## LAPTM5 Lysosomal-associated transmembrane protein 5, Homo sapiens [Q13571]

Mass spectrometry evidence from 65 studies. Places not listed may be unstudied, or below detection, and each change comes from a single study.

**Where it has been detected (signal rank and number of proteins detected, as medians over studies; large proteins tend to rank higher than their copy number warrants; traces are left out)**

iPSC-derived macrophages | rank 640 of 7200 (2 studies, 640 to 650)
hematopoietic stem cells | rank 550 of 3500 (1 study)
monocyte-derived macrophages | rank 1000 of 5900 (3 studies, 960 to 1700)
MUTZ-3 cells | rank 1100 of 4200 (1 study)
CD8+ T cells | rank 1100 of 2900 (1 study)
CD8+ CAR-T cells | rank 1800 of 6400 (1 study)
sputum | rank 1200 of 2600 (1 study)
OCI-AML3 cells | rank 1500 of 2900 (1 study)
HEL cells | rank 2100 of 5500 (1 study)
THP-1 macrophages | rank 2200 of 5500 (6 studies, 1500 to 3800)
CD4+ T cells | rank 3000 of 7700 (2 studies, 1400 to 4500)
MM.1S cells | rank 2900 of 6900 (2 studies, 2200 to 3500)
HL-60 cells | rank 2100 of 3700 (2 studies, 990 to 3200)
HMy2.C1R cells | rank 3100 of 7700 (1 study)
T cells | rank 2500 of 4900 (2 studies, 1200 to 3700)
neutrophils | rank 2700 of 5000 (1 study)
iPSC-derived microglia | rank 3200 of 6700 (2 studies, 2900 to 3600)
3D bone model | rank 2300 of 3300 (1 study)
MV4-11 cells | rank 3600 of 8100 (2 studies, 3200 to 4000)
TEX cells | rank 3400 of 6800 (1 study)
microglia | rank 3600 of 7200 (1 study)
U937 cells | rank 3100 of 5200 (2 studies, 1100 to 5100)
OCI-Ly1 cells | rank 4000 of 7900 (1 study)
SD-1 cells | rank 3500 of 5700 (1 study)
SU.86.86 cells | rank 4200 of 7900 (1 study)
LM2 cells | rank 4300 of 7100 (1 study)
NALM-6 cells | rank 5600 of 8100 (1 study)

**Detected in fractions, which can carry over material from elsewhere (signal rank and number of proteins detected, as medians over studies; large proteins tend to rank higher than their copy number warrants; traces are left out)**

KG-1a cells, SMA-resistant membranes | rank 540 of 2700 (1 study)
K562 cells, lysosomal insoluble fraction | rank 670 of 3600 (1 study)
K562 cells, lysosomes | rank 690 of 3700 (1 study)

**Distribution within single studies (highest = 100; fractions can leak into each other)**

COG-LL-317 cells 100, COG-LL-355h cells 62, KARPAS-45 cells 41, 380 cells 41, down to MOLT-14 cells 7
NOMO-1 cells 100, MOLM-16 cells 89, K562 cells 26
fractions of MDA-MB-231 cells: small extracellular vesicles 100, blebbisomes 70, motile vesicles 23, large extracellular vesicles 16

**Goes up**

EBV infection (28 days) vs uninfected [primary B cells isolated from human peripheral blood and cultured]: 1.7x (n=3)
CDS2 knockout vs control sgRNA [human K562 leukemia cells]: 3.1x (n=4)
MYLIP knockdown vs non-targeting control [lysosomes isolated by Lyso-IP from human K562 CRISPRi cells (total lysosomal extract)]: 2.1x (n=3)
ATP6V1E1 knockdown vs non-targeting control [lysosomes isolated by Lyso-IP from human K562 CRISPRi cells (total lysosomal extract)]: 5x (n=3)
PLXNB2 siRNA knockdown vs control siRNA, both as clusters [human MDA-MB-231 breast cancer cells]: 2.8x (n=3)
palbociclib (7 days) vs DMSO, in serum-containing medium [human MDA-MB-231 breast cancer cells]: 3x (n=2)
radioresistant vs parental (radiosensitive) [human MDA-MB-231 triple-negative breast cancer cells]: 5x (n=3)
interferon gamma (M1 polarisation) vs M-CSF-only control [surface proteins of human monocyte-derived macrophages differentiated in culture from CD14+ blood monocytes]: 1.5x (n=2)
EZH2 inhibitor vs DMSO [human OCI-Ly18 diffuse large B cell lymphoma cells]: 1.6x (n=4)
DOT1L inhibitor plus EZH2 inhibitor vs DMSO [human OCI-Ly18 diffuse large B cell lymphoma cells]: 1.7x (n=4)
PMA (24 h) vs untreated [human wild-type THP-1 cells]: 7.7x (n=4)
PMA-differentiated M0 macrophages vs undifferentiated THP-1 monocytes [PMA-differentiated human THP-1 macrophages vs human THP-1 cells]: 1.8x (n=3)
chloroquine vs untreated [small extracellular vesicles from human triple-negative breast cancer cells]: 2.3x (n=3)
prostratin vs untreated [human U1 promonocytic cells latently infected with HIV-1]: 2.3x (n=3)
DON vs untreated [human U1 promonocytic cells latently infected with HIV-1]: 1.3x (n=3)
DON plus prostratin vs untreated [human U1 promonocytic cells latently infected with HIV-1]: 1.5x (n=3)
laminar shear stress vs static [human umbilical vein endothelial cells (HUVEC) cultured under flow or static conditions]: 5.1x (n=4)
oscillatory shear stress vs static [human umbilical vein endothelial cells (HUVEC) cultured under flow or static conditions]: 2.9x (n=4)

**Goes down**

polychromatophilic stage vs late basophilic stage [FACS-sorted erythroid cells from in vitro differentiation of human CD34+ hematopoietic stem and progenitor cells]: 4.1x (n=4)
LIN28A overexpression vs empty vector [human K562 cells stably transduced with a lentiviral vector]: 1.6x (n=3)
stimulation (anti-CD3/CD28, IL-12, IL-18, 18 h) vs IL-2 only [IL-2 expanded human MAIT cells isolated from blood and cultured]: 2.6x (n=4)
WEHI-092 (10 µM, 24 h) vs DMSO [human MDA-MB-231 breast cancer cells]: 2.4x (n=5)
WEHI-092 (24 h) vs DMSO [human MDA-MB-231 breast cancer cells]: 2.4x (n=5)
E14 (1 µM, 18 h) vs DMSO [human MM.1S multiple myeloma cells]: 4.7x (n=4)
MVA infection (4 h) vs mock-infected (4 h) [PMA-differentiated human THP-1 macrophages]: 4.1x (n=2)
MVA infection (12 h) vs mock-infected (12 h) [PMA-differentiated human THP-1 macrophages]: 5.9x (n=2)
MVA infection with cytosine arabinoside (12 h) vs mock-infected (12 h) [PMA-differentiated human THP-1 macrophages]: 5.9x (n=2)

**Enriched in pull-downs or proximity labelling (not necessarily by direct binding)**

anti-phospho-STAT3 (Y705) pull-down vs IgG control pull-down, scrambled siRNA [pull-downs from human primary CD4+ T cells differentiated in culture into Th17 cells]: quantified only in Scrambled pSTAT3 (n=4)

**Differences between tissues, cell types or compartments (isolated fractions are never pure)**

membrane/organelle fraction vs cytosol, resting cells [Homo sapiens CD4+ T cells]: 3.3x higher (n=3)
immortalized HCMEC/D3 cells vs primary HBMVEC [Homo sapiens]: 19x lower (n=3)
MoVes vs small EVs [extracellular vesicles from human MDA-MB-231 breast cancer cells]: 4.1x lower (n=3)

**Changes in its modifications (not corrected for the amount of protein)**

Y239 tyrosine phosphorylation (Q13571): 3-IB-PP1 (15 min) vs DMSO [human TMD8 B-cell lymphoma cells expressing analog-sensitive CSK-T266G]: 4.6x higher (n=2)
Y239 tyrosine phosphorylation (Q13571): CSK inhibitor (15 min) vs DMSO [human TMD8 B-cell lymphoma cells]: 6.2x higher (n=3)
Y239 tyrosine phosphorylation (Q13571): CSK inhibitor (120 min) vs DMSO [human TMD8 B-cell lymphoma cells]: 2.5x higher (n=3)